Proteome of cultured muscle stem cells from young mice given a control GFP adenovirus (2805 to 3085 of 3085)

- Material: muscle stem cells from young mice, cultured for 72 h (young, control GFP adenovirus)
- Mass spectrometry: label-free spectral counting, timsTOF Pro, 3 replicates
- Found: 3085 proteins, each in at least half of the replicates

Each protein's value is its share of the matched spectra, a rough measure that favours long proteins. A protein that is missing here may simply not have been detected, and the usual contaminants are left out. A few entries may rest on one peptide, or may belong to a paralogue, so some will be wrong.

2805. Tyms Thymidylate synthase [P07607]: 37 ppm
2806. Gpc4 Glypican-4 [P51655]: 37 ppm
2807. Tbpl1 TATA box-binding protein-like 1 [P62340]: 37 ppm
2808. Jpt1 Jupiter microtubule associated homolog 1 [P97825]: 37 ppm
2809. Actbl2 Beta-actin-like protein 2 [Q8BFZ3]: 37 ppm
2810. Cav2 Caveolin-2 [Q9WVC3]: 37 ppm
2811. Rassf7 Ras association domain-containing protein 7 [Q9DD19]: 37 ppm
2812. Dtd2 D-aminoacyl-tRNA deacylase 2 [Q8BHA3]: 37 ppm
2813. Ddx10 Probable ATP-dependent RNA helicase DDX10 [Q80Y44]: 37 ppm
2814. Ndufb10 NADH dehydrogenase [ubiquinone] 1 beta subcomplex subunit 10 [Q9DCS9]: 37 ppm
2815. Inpp4b Type II inositol 3,4-bisphosphate 4-phosphatase [Q6P1Y8]: 37 ppm
2816. Mrpl24 Large ribosomal subunit protein uL24m [Q9CQ06]: 37 ppm
2817. Acy1 Aminoacylase-1 [Q99JW2]: 37 ppm
2818. Tubgcp2 Gamma-tubulin complex component 2 [Q921G8]: 37 ppm
2819. Esf1 ESF1 homolog [Q3V1V3]: 37 ppm
2820. Bag2 BAG family molecular chaperone regulator 2 [Q91YN9]: 37 ppm
2821. Snrnp40 U5 small nuclear ribonucleoprotein 40 kDa protein [Q6PE01]: 37 ppm
2822. Homer1 Homer protein homolog 1 [Q9Z2Y3]: 37 ppm
2823. Trmt61a tRNA (adenine(58)-N(1))-methyltransferase catalytic subunit TRMT61A [Q80XC2]: 36 ppm
2824. Cblb E3 ubiquitin-protein ligase CBL-B [Q3TTA7]: 36 ppm
2825. Mydgf Myeloid-derived growth factor [Q9CPT4]: 36 ppm
2826. Dnajb12 DnaJ homolog subfamily B member 12 [Q9QYI4]: 36 ppm
2827. Pcyt2 Ethanolamine-phosphate cytidylyltransferase [Q922E4]: 36 ppm
2828. Kti12 Protein KTI12 homolog [Q9D1R2]: 36 ppm
2829. Iap IgE-binding protein [P03975]: 36 ppm
2830. Stx18 Syntaxin-18 [Q8VDS8]: 34 ppm
2831. Smarcb1 SWI/SNF-related matrix-associated actin-dependent regulator of chromatin subfamily B member 1 [Q9Z0H3]: 34 ppm
2832. Ciao2b Cytosolic iron-sulfur assembly component 2B [Q9D187]: 34 ppm
2833. Timeless Protein timeless homolog [Q9R1X4]: 34 ppm
2834. Chrnd Acetylcholine receptor subunit delta [P02716]: 34 ppm
2835. Atp11a Phospholipid-transporting ATPase IH [P98197]: 34 ppm
2836. Mpc2 Mitochondrial pyruvate carrier 2 [Q9D023]: 34 ppm
2837. Ggcx Vitamin K-dependent gamma-carboxylase [Q9QYC7]: 34 ppm
2838. Sh3bgr SH3 domain-binding glutamic acid-rich protein [Q9WUZ7]: 34 ppm
2839. Cox7a2 Cytochrome c oxidase subunit 7A2, mitochondrial [P48771]: 34 ppm
2840. Tubgcp4 Gamma-tubulin complex component 4 [Q9D4F8]: 34 ppm
2841. Ube2h Ubiquitin-conjugating enzyme E2 H [P62257]: 34 ppm
2842. Mak16 Protein MAK16 homolog [Q8BGS0]: 34 ppm
2843. Nyap1 Neuronal tyrosine-phosphorylated phosphoinositide-3-kinase adapter 1 [Q6PFX7]: 34 ppm
2844. Sec14l2 SEC14-like protein 2 [Q99J08]: 34 ppm
2845. Rcor3/Rcor1 REST corepressor 3 [Q6PGA0]: 34 ppm
2846. Wdr44 WD repeat-containing protein 44 [Q6NVE8]: 34 ppm
2847. Camk2d Calcium/calmodulin-dependent protein kinase type II subunit delta [Q6PHZ2]: 34 ppm
2848. Wdr81 WD repeat-containing protein 81 [Q5ND34]: 32 ppm
2849. Smg7 Nonsense-mediated mRNA decay factor SMG7 [Q5RJH6]: 32 ppm
2850. Guk1 Guanylate kinase [Q64520]: 32 ppm
2851. Psmf1 Proteasome inhibitor PI31 subunit [Q8BHL8]: 32 ppm
2852. Nol9 Polynucleotide 5'-hydroxyl-kinase NOL9 [Q3TZX8]: 32 ppm
2853. Spryd7 SPRY domain-containing protein 7 [Q3TFQ1]: 32 ppm
2854. Sri Sorcin [Q6P069]: 32 ppm
2855. Stim1 Stromal interaction molecule 1 [P70302]: 32 ppm
2856. Ogn Mimecan [Q62000]: 32 ppm
2857. Ap2m1 AP-2 complex subunit mu [P84091]: 32 ppm
2858. Snupn Snurportin-1 [Q80W37]: 32 ppm
2859. Tgfbi Transforming growth factor-beta-induced protein ig-h3 [P82198]: 32 ppm
2860. Aak1 AP2-associated protein kinase 1 [Q3UHJ0]: 32 ppm
2861. Rpl32 Large ribosomal subunit protein eL32 [P62911]: 32 ppm
2862. Abitram Protein Abitram [Q80ZQ9]: 32 ppm
2863. Rragd/Rragc Ras-related GTP-binding protein D [Q7TT45]: 32 ppm
2864. Arhgdib Rho GDP-dissociation inhibitor 2 [Q61599]: 32 ppm
2865. Reep5 Receptor expression-enhancing protein 5 [Q60870]: 32 ppm
2866. Ppp1r9b Neurabin-2 [Q6R891]: 32 ppm
2867. Usp46/Usp12 Ubiquitin carboxyl-terminal hydrolase 46 [P62069]: 32 ppm
2868. Casp7 Caspase-7 [P97864]: 32 ppm
2869. Cd47 Leukocyte surface antigen CD47 [Q61735]: 32 ppm
2870. Sf3b6 Splicing factor 3B subunit 6 [P59708]: 32 ppm
2871. Zfyve16 Zinc finger FYVE domain-containing protein 16 [Q80U44]: 32 ppm
2872. Ndufaf4 NADH dehydrogenase [ubiquinone] 1 alpha subcomplex assembly factor 4 [Q9D1H6]: 32 ppm
2873. Tsfm Elongation factor Ts, mitochondrial [Q9CZR8]: 32 ppm
2874. Rbm45 RNA-binding protein 45 [Q8BHN5]: 32 ppm
2875. Gbp2 Guanylate-binding protein 2 [Q9Z0E6]: 32 ppm
2876. Magt1 Dolichyl-diphosphooligosaccharide--protein glycosyltransferase subunit MAGT1 [Q9CQY5]: 32 ppm
2877. Kpna1 Importin subunit alpha-5 [Q60960]: 32 ppm
2878. Spcs1 Signal peptidase complex subunit 1 [Q9D958]: 32 ppm
2879. Psmd9 26S proteasome non-ATPase regulatory subunit 9 [Q9CR00]: 32 ppm
2880. Gsdmd Gasdermin-D [Q9D8T2]: 32 ppm
2881. Snx18 Sorting nexin-18 [Q91ZR2]: 32 ppm
2882. Ndrg2 Protein NDRG2 [Q9QYG0]: 32 ppm
2883. Gadd45gip1 Large ribosomal subunit protein mL64 [Q9CR59]: 32 ppm
2884. Trmt11 tRNA (guanine(10)-N(2))-methyltransferase TRMT11 [Q9CWH5]: 32 ppm
2885. Prps1 Ribose-phosphate pyrophosphokinase 1 [Q9D7G0]: 32 ppm
2886. Ppig Peptidyl-prolyl cis-trans isomerase G [A2AR02]: 32 ppm
2887. Vps36 Vacuolar protein-sorting-associated protein 36 [Q91XD6]: 32 ppm
2888. Uchl1 Ubiquitin carboxyl-terminal hydrolase isozyme L1 [Q9R0P9]: 32 ppm
2889. Taf7 Transcription initiation factor TFIID subunit 7 [Q9R1C0]: 32 ppm
2890. Cdh13 Cadherin-13 [Q9WTR5]: 32 ppm
2891. Pex39 Peroxisomal biogenesis factor 39 [Q9D727]: 32 ppm
2892. Nosip Nitric oxide synthase-interacting protein [Q9D6T0]: 32 ppm
2893. Tti1 TELO2-interacting protein 1 homolog [Q91V83]: 32 ppm
2894. Epb41l3 Band 4.1-like protein 3 [Q9WV92]: 32 ppm
2895. Cnpy3 Protein canopy homolog 3 [Q9DAU1]: 32 ppm
2896. Rab31 Ras-related protein Rab-31 [Q921E2]: 32 ppm
2897. Cpne2 Copine-2 [P59108]: 32 ppm
2898. Slc33a1 Acetyl-coenzyme A transporter 1 [Q99J27]: 32 ppm
2899. Cttnbp2nl CTTNBP2 N-terminal-like protein [Q99LJ0]: 32 ppm
2900. Rtf2 Replication termination factor 2 [Q99K95]: 32 ppm
2901. Xpo7 Exportin-7 [Q9EPK7]: 32 ppm
2902. Rabggta Geranylgeranyl transferase type-2 subunit alpha [Q9JHK4]: 32 ppm
2903. Adi1 Acireductone dioxygenase [Q99JT9]: 32 ppm
2904. Lztfl1 Leucine zipper transcription factor-like protein 1 [Q9JHQ5]: 32 ppm
2905. Mpst 3-mercaptopyruvate sulfurtransferase [Q99J99]: 32 ppm
2906. Phactr4 Phosphatase and actin regulator 4 [Q501J7]: 32 ppm
2907. Ap3s1 AP-3 complex subunit sigma-1 [Q9DCR2]: 32 ppm
2908. Plrg1 Pleiotropic regulator 1 [Q922V4]: 32 ppm
2909. Pole3 DNA polymerase epsilon subunit 3 [Q9JKP7]: 32 ppm
2910. Ethe1 Persulfide dioxygenase ETHE1, mitochondrial [Q9DCM0]: 32 ppm
2911. Mrps18b Small ribosomal subunit protein mS40 [Q99N84]: 32 ppm
2912. Mrps5 Small ribosomal subunit protein uS5m [Q99N87]: 32 ppm
2913. Ikbip Inhibitor of nuclear factor kappa-B kinase-interacting protein [Q9DBZ1]: 32 ppm
2914. Selenos Selenoprotein S [Q9BCZ4]: 32 ppm
2915. Mrps17 Small ribosomal subunit protein uS17m [Q9CQE3]: 32 ppm
2916. Chrac1 Chromatin accessibility complex protein 1 [Q9JKP8]: 32 ppm
2917. Exd2 Exonuclease 3'-5' domain-containing protein 2 [Q8VEG4]: 32 ppm
2918. Rpap3 RNA polymerase II-associated protein 3 [Q9D706]: 32 ppm
2919. Rhoq Rho-related GTP-binding protein RhoQ [Q8R527]: 32 ppm
2920. Pcyox1l Prenylcysteine oxidase 1-like [Q8C7K6]: 32 ppm
2921. Creg1 Protein CREG1 [O88668]: 32 ppm
2922. Nek9 Serine/threonine-protein kinase Nek9 [Q8K1R7]: 32 ppm
2923. Rpl34 Large ribosomal subunit protein eL34 [Q9D1R9]: 32 ppm
2924. Tjp2 Tight junction protein 2 [Q9Z0U1]: 32 ppm
2925. Habp2 Factor VII-activating protease [Q8K0D2]: 32 ppm
2926. Dnajb5 DnaJ homolog subfamily B member 5 [O89114]: 32 ppm
2927. Akr7a2 Aflatoxin B1 aldehyde reductase member 2 [Q8CG76]: 32 ppm
2928. Mrpl14 Large ribosomal subunit protein uL14m [Q9D1I6]: 32 ppm
2929. P10404 MLV-related proviral Env polyprotein: 32 ppm
2930. Brat1 Integrator complex assembly factor BRAT1 [Q8C3R1]: 32 ppm
2931. Scrn1 Secernin-1 [Q9CZC8]: 32 ppm
2932. Trmt10a tRNA methyltransferase 10 homolog A [Q8C1Z8]: 32 ppm
2933. Nfya Nuclear transcription factor Y subunit alpha [P23708]: 32 ppm
2934. Get4 Golgi to ER traffic protein 4 homolog [Q9D1H7]: 32 ppm
2935. Clptm1l Lipid scramblase CLPTM1L [Q8BXA5]: 32 ppm
2936. Rab12 Ras-related protein Rab-12 [P35283]: 32 ppm
2937. Plin2 Perilipin-2 [P43883]: 32 ppm
2938. Cdh7 Cadherin-7 [Q8BM92]: 32 ppm
2939. Fbxw8 F-box/WD repeat-containing protein 8 [Q8BIA4]: 32 ppm
2940. Rbm22 Pre-mRNA-splicing factor RBM22 [Q8BHS3]: 32 ppm
2941. Pigu GPI-anchor transamidase component PIGU [Q8K358]: 32 ppm
2942. Spats2 Spermatogenesis-associated serine-rich protein 2 [Q8K1N4]: 32 ppm
2943. Sdhc Succinate dehydrogenase cytochrome b560 subunit, mitochondrial [Q9CZB0]: 32 ppm
2944. E2f4 Transcription factor E2F4 [Q8R0K9]: 32 ppm
2945. Mboat2 Membrane-bound glycerophospholipid O-acyltransferase 2 [Q8R3I2]: 32 ppm
2946. Ppp1r8 Nuclear inhibitor of protein phosphatase 1 [Q8R3G1]: 32 ppm
2947. Arih1 E3 ubiquitin-protein ligase ARIH1 [Q9Z1K5]: 32 ppm
2948. Thbs4 Thrombospondin-4 [Q9Z1T2]: 32 ppm
2949. Stx7 Syntaxin-7 [O70439]: 32 ppm
2950. Tpmt Thiopurine S-methyltransferase [O55060]: 32 ppm
2951. Dohh Deoxyhypusine hydroxylase [Q99LN9]: 32 ppm
2952. Dcaf8 DDB1- and CUL4-associated factor 8 [Q8N7N5]: 32 ppm
2953. Serpinb7 Serpin B7 [Q9D695]: 32 ppm
2954. Ddx54 ATP-dependent RNA helicase DDX54 [Q8K4L0]: 32 ppm
2955. Ube2f NEDD8-conjugating enzyme UBE2F [Q9CY34]: 32 ppm
2956. Usp48 Ubiquitin carboxyl-terminal hydrolase 48 [Q3V0C5]: 30 ppm
2957. Tcf25 Ribosome quality control complex subunit TCF25 [Q8R3L2]: 30 ppm
2958. Asb3 Ankyrin repeat and SOCS box protein 3 [Q9WV72]: 30 ppm
2959. Mapk14 Mitogen-activated protein kinase 14 [P47811]: 30 ppm
2960. Gorab RAB6-interacting golgin [Q8BRM2]: 30 ppm
2961. Dennd4c DENN domain-containing protein 4C [A6H8H2]: 30 ppm
2962. Gna13 Guanine nucleotide-binding protein subunit alpha-13 [P27601]: 30 ppm
2963. Dtx3l E3 ubiquitin-protein ligase DTX3L [Q3UIR3]: 30 ppm
2964. Fkbp15 FK506-binding protein 15 [Q6P9Q6]: 30 ppm
2965. Osbpl11/Osbpl10 Oxysterol-binding protein-related protein 11 [Q8CI95]: 30 ppm
2966. Herpud1 Homocysteine-responsive endoplasmic reticulum-resident ubiquitin-like domain member 1 protein [Q9JJK5]: 30 ppm
2967. Sdf4 45 kDa calcium-binding protein [Q61112]: 30 ppm
2968. Dnajc17 DnaJ homolog subfamily C member 17 [Q91WT4]: 30 ppm
2969. Sgcg Gamma-sarcoglycan [P82348]: 30 ppm
2970. Nelfe Negative elongation factor E [P19426]: 30 ppm
2971. Lpgat1 Acyl-CoA:lysophosphatidylglycerol acyltransferase 1 [Q91YX5]: 30 ppm
2972. Smyd5 Protein-lysine N-trimethyltransferase SMYD5 [Q3TYX3]: 30 ppm
2973. Patj InaD-like protein [Q63ZW7]: 30 ppm
2974. Osbpl3 Oxysterol-binding protein-related protein 3 [Q9DBS9]: 30 ppm
2975. Uqcc1 Ubiquinol-cytochrome c reductase complex assembly factor 1 [Q9CWU6]: 30 ppm
2976. Tbc1d10b TBC1 domain family member 10B [Q8BHL3]: 30 ppm
2977. Dctn3 Dynactin subunit 3 [Q9Z0Y1]: 30 ppm
2978. Bcl10 B-cell lymphoma/leukemia 10 [Q9Z0H7]: 30 ppm
2979. Preb Guanine nucleotide-exchange factor SEC12 [Q9WUQ2]: 30 ppm
2980. Tax1bp3 Tax1-binding protein 3 [Q9DBG9]: 30 ppm
2981. Gtf2h1 General transcription factor IIH subunit 1 [Q9DBA9]: 30 ppm
2982. Yipf5 Protein YIPF5 [Q9EQQ2]: 30 ppm
2983. Polr2e DNA-directed RNA polymerases I, II, and III subunit RPABC1 [Q80UW8]: 30 ppm
2984. Abcg2 Broad substrate specificity ATP-binding cassette transporter ABCG2 [Q7TMS5]: 30 ppm
2985. Chuk Inhibitor of nuclear factor kappa-B kinase subunit alpha [Q60680]: 30 ppm
2986. Wdr41 WD repeat-containing protein 41 [Q3UDP0]: 30 ppm
2987. Uap1l1 UDP-N-acetylhexosamine pyrophosphorylase-like protein 1 [Q3TW96]: 30 ppm
2988. Ptpn2 Tyrosine-protein phosphatase non-receptor type 2 [Q06180]: 30 ppm
2989. Rbbp6 E3 ubiquitin-protein ligase RBBP6 [P97868]: 30 ppm
2990. Fer Tyrosine-protein kinase Fer [P70451]: 30 ppm
2991. Armt1 Damage-control phosphatase ARMT1 [A6H630]: 30 ppm
2992. Arpin Arpin [Q9D0A3]: 30 ppm
2993. Aven Cell death regulator Aven [Q9D9K3]: 30 ppm
2994. Noc4l Nucleolar complex protein 4 homolog [Q8BHY2]: 30 ppm
2995. Rer1 Protein RER1 [Q9CQU3]: 30 ppm
2996. Hspbp1 Hsp70-binding protein 1 [Q99P31]: 30 ppm
2997. Cdk9 Cyclin-dependent kinase 9 [Q99J95]: 30 ppm
2998. Rnf20 E3 ubiquitin-protein ligase BRE1A [Q5DTM8]: 30 ppm
2999. Deptor DEP domain-containing mTOR-interacting protein [Q570Y9]: 30 ppm
3000. Cdc42bpa Serine/threonine-protein kinase MRCK alpha [Q3UU96]: 30 ppm
3001. Snx27 Sorting nexin-27 [Q3UHD6]: 30 ppm
3002. Rad50 DNA repair protein RAD50 [P70388]: 30 ppm
3003. Vamp8 Vesicle-associated membrane protein 8 [O70404]: 30 ppm
3004. Hspa1l Heat shock 70 kDa protein 1-like [P16627]: 30 ppm
3005. Glrx5 Glutaredoxin-related protein 5, mitochondrial [Q80Y14]: 30 ppm
3006. Virma Protein virilizer homolog [A2AIV2]: 30 ppm
3007. Rbm42 RNA-binding protein 42 [Q91V81]: 30 ppm
3008. Exog Nuclease EXOG, mitochondrial [Q8C163]: 30 ppm
3009. Elp3 Elongator complex protein 3 [Q9CZX0]: 30 ppm
3010. Cdc37l1 Hsp90 co-chaperone Cdc37-like 1 [Q9CZP7]: 30 ppm
3011. Gins3 DNA replication complex GINS protein PSF3 [Q9CY94]: 30 ppm
3012. Ufsp2 Ufm1-specific protease 2 [Q99K23]: 30 ppm
3013. Dhrs7b Dehydrogenase/reductase SDR family member 7B [Q99J47]: 30 ppm
3014. Edc3 Enhancer of mRNA-decapping protein 3 [Q8K2D3]: 30 ppm
3015. Cwc22 Pre-mRNA-splicing factor CWC22 homolog [Q8C5N3]: 30 ppm
3016. Hsd11b1 11-beta-hydroxysteroid dehydrogenase 1 [P50172]: 30 ppm
3017. Vezt Vezatin [Q3ZK22]: 28 ppm
3018. Rab5a Ras-related protein Rab-5A [Q9CQD1]: 28 ppm
3019. Srsf9 Serine/arginine-rich splicing factor 9 [Q9D0B0]: 28 ppm
3020. Mrpl55 Large ribosomal subunit protein mL55 [Q9CZ83]: 28 ppm
3021. Raver1 Ribonucleoprotein PTB-binding 1 [Q9CW46]: 28 ppm
3022. Cotl1 Coactosin-like protein [Q9CQI6]: 28 ppm
3023. Timm22 Mitochondrial import inner membrane translocase subunit Tim22 [Q9CQ85]: 28 ppm
3024. Lamtor1 Ragulator complex protein LAMTOR1 [Q9CQ22]: 28 ppm
3025. Commd4 COMM domain-containing protein 4 [Q9CQ02]: 28 ppm
3026. Ormdl1 ORM1-like protein 1 [Q921I0]: 28 ppm
3027. Tbc1d8b TBC1 domain family member 8B [A3KGB4]: 28 ppm
3028. Cds2 Phosphatidate cytidylyltransferase 2 [Q99L43]: 28 ppm
3029. Mipep Mitochondrial intermediate peptidase [A6H611]: 28 ppm
3030. Wdr77 Methylosome protein WDR77 [Q99J09]: 28 ppm
3031. Dennd2b DENN domain-containing protein 2B [Q924W7]: 28 ppm
3032. Pycr1 Pyrroline-5-carboxylate reductase 1, mitochondrial [Q922W5]: 28 ppm
3033. Exosc8 Exosome complex component RRP43 [Q9D753]: 28 ppm
3034. Mrpl17 Large ribosomal subunit protein bL17m [Q9D8P4]: 28 ppm
3035. Abcb6 ATP-binding cassette sub-family B member 6 [Q9DC29]: 28 ppm
3036. Ndufs7 NADH dehydrogenase [ubiquinone] iron-sulfur protein 7, mitochondrial [Q9DC70]: 28 ppm
3037. Pycr3 Pyrroline-5-carboxylate reductase 3 [Q9DCC4]: 28 ppm
3038. Babam1 BRISC and BRCA1-A complex member 1 [Q3UI43]: 28 ppm
3039. Ube2z Ubiquitin-conjugating enzyme E2 Z [Q3UE37]: 28 ppm
3040. Cert1 Ceramide transfer protein [Q9EQG9]: 28 ppm
3041. Atp1a2 Sodium/potassium-transporting ATPase subunit alpha-2 [Q6PIE5]: 28 ppm
3042. Eif4enif1 Eukaryotic translation initiation factor 4E transporter [Q9EST3]: 28 ppm
3043. Gtf2i General transcription factor II-I [Q9ESZ8]: 28 ppm
3044. Cops9 COP9 signalosome complex subunit 9 [Q3U898]: 28 ppm
3045. Slc37a2 Glucose-6-phosphate exchanger SLC37A2 [Q9WU81]: 28 ppm
3046. Rnf40 E3 ubiquitin-protein ligase BRE1B [Q3U319]: 28 ppm
3047. Zbtb18 Zinc finger and BTB domain-containing protein 18 [Q9WUK6]: 28 ppm
3048. Isg20l2 Interferon-stimulated 20 kDa exonuclease-like 2 [Q3U1G5]: 28 ppm
3049. Pmm2 Phosphomannomutase 2 [Q9Z2M7]: 28 ppm
3050. Chid1 Chitinase domain-containing protein 1 [Q922Q9]: 28 ppm
3051. Bod1l Biorientation of chromosomes in cell division protein 1-like 1 [E9Q6J5]: 28 ppm
3052. Rap1gap2 Rap1 GTPase-activating protein 2 [Q5SVL6]: 28 ppm
3053. St3gal1 CMP-N-acetylneuraminate-beta-galactosamide-alpha-2,3-sialyltransferase 1 [P54751]: 28 ppm
3054. Arhgef40 Rho guanine nucleotide exchange factor 40 [Q3UPH7]: 28 ppm
3055. Impa1 Inositol monophosphatase 1 [O55023]: 28 ppm
3056. Znf598 E3 ubiquitin-protein ligase ZNF598 [Q80YR4]: 28 ppm
3057. Sp1 Transcription factor Sp1 [O89090]: 28 ppm
3058. B2m Beta-2-microglobulin [P01887]: 28 ppm
3059. H3-5/H3c1/H3c2/… Histone H3.3C [P02301]: 28 ppm
3060. Pola1 DNA polymerase alpha catalytic subunit [P33609]: 28 ppm
3061. Fads1 Acyl-CoA (8-3)-desaturase [Q920L1]: 28 ppm
3062. Ankle2 Ankyrin repeat and LEM domain-containing protein 2 [Q6P1H6]: 28 ppm
3063. Wwc2 Protein WWC2 [Q6NXJ0]: 28 ppm
3064. Sbno1 Protein strawberry notch homolog 1 [Q689Z5]: 28 ppm
3065. Fkbp5 Peptidyl-prolyl cis-trans isomerase FKBP5 [Q64378]: 28 ppm
3066. Rpa2 Replication protein A 32 kDa subunit [Q62193]: 28 ppm
3067. Pafah1b3 Platelet-activating factor acetylhydrolase IB subunit alpha1 [Q61205]: 28 ppm
3068. Stag2 Cohesin subunit SA-2 [O35638]: 28 ppm
3069. Phka2 Phosphorylase b kinase regulatory subunit alpha, liver isoform [Q8BWJ3]: 28 ppm
3070. Mtrr Methionine synthase reductase [Q8C1A3]: 28 ppm
3071. Rae1 mRNA export factor [Q8C570]: 28 ppm
3072. Ppwd1 Peptidylprolyl isomerase domain and WD repeat-containing protein 1 [Q8CEC6]: 28 ppm
3073. Ltbp1 Latent-transforming growth factor beta-binding protein 1 [Q8CG19]: 28 ppm
3074. Scnm1 Sodium channel modifier 1 [Q8K136]: 28 ppm
3075. Tmem129 E3 ubiquitin-protein ligase TM129 [Q8K304]: 28 ppm
3076. Mrpl58 Large ribosomal subunit protein mL62 [Q8R035]: 28 ppm
3077. Ttc4 Tetratricopeptide repeat protein 4 [Q8R3H9]: 28 ppm
3078. Nup85 Nuclear pore complex protein Nup85 [Q8R480]: 28 ppm
3079. Exosc2 Exosome complex component RRP4 [Q8VBV3]: 28 ppm
3080. Fam114a2 Protein FAM114A2 [Q8VE88]: 28 ppm
3081. Aars2 Alanine--tRNA ligase, mitochondrial [Q14CH7]: 28 ppm
3082. Arhgap35 Rho GTPase-activating protein 35 [Q91YM2]: 28 ppm
3083. Sipa1l3/Sipa1l2/Sipa1l1 Signal-induced proliferation-associated 1-like protein 3 [G3X9J0]: 28 ppm
3084. Sh2b1 SH2B adapter protein 1 [Q91ZM2]: 28 ppm
3085. Abat 4-aminobutyrate aminotransferase, mitochondrial [P61922]: 28 ppm